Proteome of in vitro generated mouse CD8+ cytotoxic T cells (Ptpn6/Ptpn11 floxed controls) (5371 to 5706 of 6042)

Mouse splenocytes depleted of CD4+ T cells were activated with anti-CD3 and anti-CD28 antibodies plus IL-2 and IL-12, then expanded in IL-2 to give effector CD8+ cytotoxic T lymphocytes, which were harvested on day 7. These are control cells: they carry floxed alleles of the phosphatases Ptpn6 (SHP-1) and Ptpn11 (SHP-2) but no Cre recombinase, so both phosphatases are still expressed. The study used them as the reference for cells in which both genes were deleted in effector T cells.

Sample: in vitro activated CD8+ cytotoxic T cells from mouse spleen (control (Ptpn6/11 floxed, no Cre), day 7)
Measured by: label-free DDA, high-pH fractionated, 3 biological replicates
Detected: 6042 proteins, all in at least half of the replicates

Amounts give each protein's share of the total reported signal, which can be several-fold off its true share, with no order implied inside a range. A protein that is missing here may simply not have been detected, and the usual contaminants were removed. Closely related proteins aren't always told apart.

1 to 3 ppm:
gene	protein_name
Abca2	ATP-binding cassette sub-family A member 2
Abcc4	ATP-binding cassette sub-family C member 4
Abhd10	Palmitoyl-protein thioesterase ABHD10, mitochondrial
Abhd6	Monoacylglycerol lipase ABHD6
Acad11	Acyl-CoA dehydrogenase family member 11
Acad8	Isobutyryl-CoA dehydrogenase, mitochondrial
Acbd5	Acyl-CoA-binding domain-containing protein 5
Acox3	Peroxisomal acyl-coenzyme A oxidase 3
Adat3	Probable inactive tRNA-specific adenosine deaminase-like protein 3
Aggf1	Angiogenic factor with G patch and FHA domains 1
Akt1s1	Proline-rich AKT1 substrate 1
Ap4b1	AP-4 complex subunit beta-1
Appl2	DCC-interacting protein 13-beta
Aptx	Aprataxin
Arl15	ADP-ribosylation factor-like protein 15
Arnt	Aryl hydrocarbon receptor nuclear translocator
Atg2a	Autophagy-related protein 2 homolog A
Azi2	5-azacytidine-induced protein 2
B3gat3	Galactosylgalactosylxylosylprotein 3-beta-glucuronosyltransferase 3
Bckdha	2-oxoisovalerate dehydrogenase subunit alpha, mitochondrial
Bcl2l11	Bcl-2-like protein 11
Bcor	BCL-6 corepressor
Bltp3b	Bridge-like lipid transfer protein family member 3B
Braf	Serine/threonine-protein kinase B-raf
Brca1	Breast cancer type 1 susceptibility protein homolog
Btbd1	BTB/POZ domain-containing protein 1
Btbd9	BTB/POZ domain-containing protein 9
C2cd2l	Phospholipid transfer protein C2CD2L
Cabin1	Calcineurin-binding protein cabin-1
Camkk2	Calcium/calmodulin-dependent protein kinase kinase 2
Cars2	Probable cysteine--tRNA ligase, mitochondrial
Casp7	Caspase-7
Ccdc134	Coiled-coil domain-containing protein 134
Ccdc85c	Coiled-coil domain-containing protein 85C
Cd160	CD160 antigen
Cd80	T-lymphocyte activation antigen CD80
Cdk5rap2	CDK5 regulatory subunit-associated protein 2
Cdpf1	Cysteine-rich DPF motif domain-containing protein 1
Cep135	Centrosomal protein of 135 kDa
Cep76	Centrosomal protein of 76 kDa
Chfr	E3 ubiquitin-protein ligase CHFR
Cmpk2	UMP-CMP kinase 2, mitochondrial
Cnnm4	Metal transporter CNNM4
Cnot6	CCR4-NOT transcription complex subunit 6
Cnot6l	CCR4-NOT transcription complex subunit 6-like
COA4	Cytochrome c oxidase assembly factor 4 homolog, mitochondrial
Coa5	Cytochrome c oxidase assembly factor 5
Commd5	COMM domain-containing protein 5
Cpeb4	Cytoplasmic polyadenylation element-binding protein 4
Cradd	Death domain-containing protein CRADD
Creg1	Protein CREG1
Crip2	Cysteine-rich protein 2
Crlf2	Cytokine receptor-like factor 2
Crtc1	CREB-regulated transcription coactivator 1
Cspp1	Centrosome and spindle pole associated protein 1
Ctbs	Di-N-acetylchitobiase
Ctdnep1	CTD nuclear envelope phosphatase 1
Cxcr3	C-X-C chemokine receptor type 3
Cyfip1	Cytoplasmic FMR1-interacting protein 1
Dalrd3	DALR anticodon-binding domain-containing protein 3
Ddx11	ATP-dependent DNA helicase DDX11
Dhx58	ATP-dependent RNA helicase DHX58
Dnase2	Deoxyribonuclease-2-alpha
Dnm3	Dynamin-3
Dnttip1	Deoxynucleotidyltransferase terminal-interacting protein 1
Dock5	Dedicator of cytokinesis protein 5
Dock9	Dedicator of cytokinesis protein 9
Dolpp1	Dolichyldiphosphatase 1
Dpcd	Protein DPCD
Dph3	Diphthamide biosynthesis protein 3
Drosha	Ribonuclease 3
Dtnbp1	Dysbindin
Edaradd	Ectodysplasin-A receptor-associated adapter protein
Edem1	ER degradation-enhancing alpha-mannosidase-like protein 1
Eef2k	Eukaryotic elongation factor 2 kinase
Ei24	Etoposide-induced protein 2.4
Emsy	BRCA2-interacting transcriptional repressor EMSY
Epg5	Ectopic P granules protein 5 homolog
Esco2	N-acetyltransferase ESCO2
Fads1	Acyl-CoA (8-3)-desaturase
Fahd2a	Oxaloacetate tautomerase Fahd2a, mitochondrial
Fam120c	Constitutive coactivator of PPAR-gamma-like protein 2
Fam185a	Protein FAM185A
Fam193a	Protein FAM193A
Fam3a	Protein FAM3A
Fanca	Fanconi anemia group A protein homolog
Fbn1/Fbn2	Fibrillin-1
Fbxo4	F-box only protein 4
Fbxo45	F-box/SPRY domain-containing protein 1
Fbxo5	F-box only protein 5
Fem1b	Protein fem-1 homolog B
Fyco1	FYVE and coiled-coil domain-containing protein 1
Gdap2	Ganglioside-induced differentiation-associated protein 2
Gen1	Flap endonuclease GEN homolog 1
Gimap6	GTPase IMAP family member 6
Golga1	Golgin subfamily A member 1
Gon4l	GON-4-like protein
Gpam	Glycerol-3-phosphate acyltransferase 1, mitochondrial
Gpatch1	G patch domain-containing protein 1
Gpr171	G-protein coupled receptor 171
Gramd2b	GRAM domain-containing protein 2B
Gse1	Genetic suppressor element 1
Gstcd	Glutathione S-transferase C-terminal domain-containing protein
Gtf2a1	Transcription initiation factor IIA subunit 1
Haus2	HAUS augmin-like complex subunit 2
Herc2	E3 ubiquitin-protein ligase HERC2
Hmox1	Heme oxygenase 1
Hps3	BLOC-2 complex member HPS3
Hs1bp3	HCLS1-binding protein 3
Hs2st1	Heparan sulfate 2-O-sulfotransferase 1
Hsf1	Heat shock factor protein 1
Ier3ip1	Immediate early response 3-interacting protein 1
Ino80b	INO80 complex subunit B
Ino80c	INO80 complex subunit C
Ino80e	INO80 complex subunit E
Inpp5k	Inositol polyphosphate 5-phosphatase K
Iqcb1	IQ calmodulin-binding motif-containing protein 1
Itsn1	Intersectin-1
Kansl1	KAT8 regulatory NSL complex subunit 1
Kansl2	KAT8 regulatory NSL complex subunit 2
Kcnk5	Potassium channel TASK2
Kctd17	Potassium channel tetramerisation domain containing 17
Kdm8	Bifunctional peptidase and arginyl-hydroxylase JMJD5
Knl1	Outer kinetochore KNL1 complex subunit KNL1
Larp1b	La ribonucleoprotein 1B
Lax1	Lymphocyte transmembrane adapter 1
Ldhb	L-lactate dehydrogenase B chain
Leng1	Leukocyte receptor cluster member 1 homolog
Lias	Lipoyl synthase, mitochondrial
Lif	Leukemia inhibitory factor
Lin54	Protein lin-54 homolog
Lin9	Protein lin-9 homolog
Lpcat1	Lysophosphatidylcholine acyltransferase 1
Lpin1	Phosphatidate phosphatase LPIN1
Lrrc14	Leucine-rich repeat-containing protein 14
Lsm14b	Protein LSM14 homolog B
Lztfl1	Leucine zipper transcription factor-like protein 1
Lztr1	Leucine-zipper-like transcriptional regulator 1
Maco1	Macoilin
Maged2	Melanoma-associated antigen D1
Marcksl1	MARCKS-related protein
Mbtd1	MBT domain-containing protein 1
Meaf6	Chromatin modification-related protein MEAF6
Med13	Mediator of RNA polymerase II transcription subunit 13
Med29	Mediator of RNA polymerase II transcription subunit 29
Med9	Mediator of RNA polymerase II transcription subunit 9
Mfge8	Lactadherin
Mgat4a	Alpha-1,3-mannosyl-glycoprotein 4-beta-N-acetylglucosaminyltransferase A
Mief1	Mitochondrial dynamics protein MID51
Mis12	Protein MIS12 homolog
Mis18bp1	Mis18-binding protein 1
Mllt1	Btk-PH-domain binding protein
Mllt6	Myeloid/lymphoid or mixed-lineage leukemia; translocated to, 6
Mlycd	Malonyl-CoA decarboxylase, mitochondrial
Mmtag2	Multiple myeloma tumor-associated protein 2 homolog
Mtfr1l	Mitochondrial fission regulator 1-like
Mthfsd	Methenyltetrahydrofolate synthase domain-containing protein
Mtss1	Protein MTSS 1
Myh4	Myosin-4
Myo6	Unconventional myosin-VI
N4bp1	NEDD4-binding protein 1
Nabp1	SOSS complex subunit B2
Naga	Alpha-N-acetylgalactosaminidase
Nagk	N-acetyl-D-glucosamine kinase
Ndufv3	NADH dehydrogenase [ubiquinone] flavoprotein 3, mitochondrial
Nepro	Nucleolus and neural progenitor protein
Nfxl1	Nuclear transcription factor, X-box binding-like 1
Nkiras2	NF-kappa-B inhibitor-interacting Ras-like protein 2
Nlrx1	NLR family member X1
Nsl1	Kinetochore-associated protein NSL1 homolog
Nudt19	Acyl-coenzyme A diphosphatase NUDT19
Odc1	Ornithine decarboxylase
Ogg1	N-glycosylase/DNA lyase
Opa3	Optic atrophy 3 protein homolog
Oxnad1	Oxidoreductase NAD-binding domain-containing protein 1
Paip2b	Polyadenylate-binding protein-interacting protein 2B
Pask	PAS domain-containing serine/threonine-protein kinase
Patz1	POZ (BTB) and AT hook-containing zinc finger 1
Pdlim7	PDZ and LIM domain protein 7
Pdp1	[Pyruvate dehydrogenase [acetyl-transferring]]-phosphatase 1, mitochondrial
Pex6	Peroxisomal ATPase PEX6
Pgpep1	Pyroglutamyl-peptidase 1
Phf23	PHD finger protein 23
Phkb	Phosphorylase b kinase regulatory subunit beta
Pigo	GPI ethanolamine phosphate transferase 3, catalytic subunit
Pim1	Serine/threonine-protein kinase pim-1
Pip4p1	Type 1 phosphatidylinositol 4,5-bisphosphate 4-phosphatase
Pip5k1c	Phosphatidylinositol 4-phosphate 5-kinase type-1 gamma
Poglut2	Protein O-glucosyltransferase 2
Polr3d	DNA-directed RNA polymerase III subunit RPC4
Polr3e	DNA-directed RNA polymerase III subunit RPC5
Ppp6r2	Serine/threonine-protein phosphatase 6 regulatory subunit 2
Prdm10	PR domain zinc finger protein 10
Psmc3ip	Homologous-pairing protein 2 homolog
Psrc1	Proline/serine-rich coiled-coil protein 1
Pxk	PX domain-containing protein kinase-like protein
Pyroxd1	Pyridine nucleotide-disulfide oxidoreductase domain-containing protein 1
Q8VCE4	Uncharacterized protein C9orf40 homolog
Q99KU6	Bombesin receptor-activated protein C6orf89 homolog
Q9CQ90	Uncharacterized protein C9orf85 homolog
Q9CRW3	UPF0538 protein C2orf76 homolog
Qpctl	Glutaminyl-peptide cyclotransferase-like protein
Qsox2	Sulfhydryl oxidase 2
Rab23	Ras-related protein Rab-23
Rab43	Ras-related protein Rab-43
Ralbp1	RalA-binding protein 1
Rc3h1	Roquin-1
Recql5	ATP-dependent DNA helicase Q5
Retreg2	Reticulophagy regulator 2
Rfx5	DNA-binding protein Rfx5
Rfx7	DNA-binding protein RFX7
Rinl	Ras and Rab interactor-like protein
Rlf	Rearranged L-myc fusion sequence
Rnf220	E3 ubiquitin-protein ligase Rnf220
Rpap2	Putative RNA polymerase II subunit B1 CTD phosphatase Rpap2
Rpp21	Ribonuclease P protein subunit p21
Rtn4ip1	NAD(P)H oxidoreductase RTN4IP1, mitochondrial
Runx1	Runt-related transcription factor 1
Rusf1	RUS family member 1
Scnm1	Sodium channel modifier 1
Senp8	Sentrin-specific protease 8
Shprh	E3 ubiquitin-protein ligase SHPRH
Siae	Sialate O-acetylesterase
Sidt2	SID1 transmembrane family member 2
Slc12a6	Solute carrier family 12 member 6
Slc12a9	Solute carrier family 12 member 9
Slc15a4	Solute carrier family 15 member 4
Slc1a4	Neutral amino acid transporter A
Slc25a16	Solute carrier family 25 member 16
Slc25a40	Mitochondrial glutathione transporter SLC25A40
Slc25a51	Mitochondrial nicotinamide adenine dinucleotide transporter SLC25A51
Slc27a4	Long-chain fatty acid transport protein 4
Slc31a1	High affinity copper uptake protein 1
Slc9a1	Sodium/hydrogen exchanger 1
Smim12	Small integral membrane protein 12
Spag5	Sperm-associated antigen 5
Spata13	Spermatogenesis-associated protein 13
Spice1	Spindle and centriole-associated protein 1
Ssbp4	Single stranded DNA binding protein 4
Stard5	StAR-related lipid transfer protein 5
Taf7	Transcription initiation factor TFIID subunit 7
Tbc1d25	TBC1 domain family member 25
Tbrg1	Transforming growth factor beta regulator 1
Tcf3	Transcription factor E2-alpha
Tefm	Transcription elongation factor, mitochondrial
Tent2	Poly(A) RNA polymerase GLD2
Tfeb	Transcription factor EB
Tgoln1/Tgoln2	Trans-Golgi network integral membrane protein 1
Thap12	52 kDa repressor of the inhibitor of the protein kinase
Timm10b	Mitochondrial import inner membrane translocase subunit Tim10 B
Tmco4	Transmembrane and coiled-coil domain-containing protein 4
Tmem120a	Transmembrane protein 120A
Tmem131	Transmembrane protein 131
Tmem163	Transmembrane protein 163
Tmem176a	Transmembrane protein 176A
Tmem222	Transmembrane protein 222
Tnfrsf10b	Tumor necrosis factor receptor superfamily member 10B
Tor1aip2	Torsin-1A-interacting protein 2, isoform IFRG15
Tpst2	Protein-tyrosine sulfotransferase 2
Trappc6a	Trafficking protein particle complex subunit 6A
Trim35	E3 ubiquitin-protein ligase TRIM35
Trmu	Mitochondrial tRNA-specific 2-thiouridylase 1
Tspan13	Tetraspanin-13
Tspyl1	Testis-specific Y-encoded-like protein 1
Tsr3	18S rRNA aminocarboxypropyltransferase
Ttk	Dual specificity protein kinase TTK
Txnrd2	Thioredoxin reductase 2, mitochondrial
Ube2j2	Ubiquitin-conjugating enzyme E2 J2
Ublcp1	Ubiquitin-like domain-containing CTD phosphatase 1
Uevld	Ubiquitin-conjugating enzyme E2 variant 3
Unk	RING finger protein unkempt homolog
Vash1	Tubulinyl-Tyr carboxypeptidase 1
Vezt	Vezatin
Vps13d	Vacuolar protein sorting 13D
Vps37a	Vacuolar protein sorting-associated protein 37A
Wdr53	WD repeat-containing protein 53
Wdr59	GATOR2 complex protein WDR59
Wdr83	WD repeat domain-containing protein 83
Xpa	DNA repair protein complementing XP-A cells homolog
Yaf2	YY1-associated factor 2
Zfyve1	Zinc finger FYVE domain-containing protein 1
Zfyve19	Abscission/NoCut checkpoint regulator
Zfyve27	Protrudin
Zhx1	Zinc fingers and homeoboxes protein 1
Zmym3	Zinc finger MYM-type protein 3
Znf346	Zinc finger protein 346
Znf414	Zinc finger protein 414
Znf654	Zinc finger protein 654
Znf728	Zinc finger protein 728
Znf740	Zinc finger protein 740
Znf771	Zinc finger protein 771

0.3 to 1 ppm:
gene	protein_name
Bicral	BRD4-interacting chromatin-remodeling complex-associated protein-like
C1d	Nuclear nucleic acid-binding protein C1D
Ccnl1	Cyclin-L1
Cenpt	Centromere protein T
Cfap91	Cilia- and flagella-associated protein 91
Dcun1d2	DCN1-like protein 2
Dxo	Decapping and exoribonuclease protein
Exog	Nuclease EXOG, mitochondrial
Farp1	FERM, ARHGEF and pleckstrin domain-containing protein 1
Flvcr1	Choline/ethanolamine transporter FLVCR1
Gnptab	N-acetylglucosamine-1-phosphotransferase subunits alpha/beta
Gpr89	Golgi pH regulator
Grcc10	Protein C10
Iba57	Iron-sulfur cluster assembly factor IBA57, mitochondrial
Ier5	Immediate early response gene 5 protein
Kiaa0319l	Dyslexia-associated protein KIAA0319-like protein
Klf16	Krueppel-like factor 16
Luzp1	Leucine zipper protein 1
Mbip	MAP3K12-binding inhibitory protein 1
Mon1a	Vacuolar fusion protein MON1 homolog A
Mpv17	Mitochondrial inner membrane protein Mpv17
Nars2	Asparaginyl-tRNA synthetase
Nfkbia	NF-kappa-B inhibitor alpha
Nopchap1	NOP protein chaperone 1
Oxr1	Oxidation resistance protein 1
Parp12	Protein mono-ADP-ribosyltransferase PARP12
Pex3	Peroxisomal biogenesis factor 3
Pik3r5	Phosphoinositide 3-kinase regulatory subunit 5
Pimreg	Protein PIMREG
Pip4p2	Type 2 phosphatidylinositol 4,5-bisphosphate 4-phosphatase
Pstk	L-seryl-tRNA(Sec) kinase
Pus3	tRNA pseudouridine(38/39) synthase
Rictor	Rapamycin-insensitive companion of mTOR
Sec14l1	SEC14-like protein 1
Slc35b1	Solute carrier family 35 member B1
Slc37a4	Solute carrier family 37 (glucose-6-phosphate transporter), member 4
Slx4ip	Protein SLX4IP
Taf3	Transcription initiation factor TFIID subunit 3
Tatdn3	Putative deoxyribonuclease TATDN3
Tmc6	Transmembrane channel-like protein 6
Tmed8	Protein TMED8
Ydjc	Carbohydrate deacetylase
Zc3h8	Zinc finger CCCH domain-containing protein 8
Zcchc4	rRNA N(6)-adenosine-methyltransferase ZCCHC4
Zswim8	Zinc finger SWIM domain-containing protein 8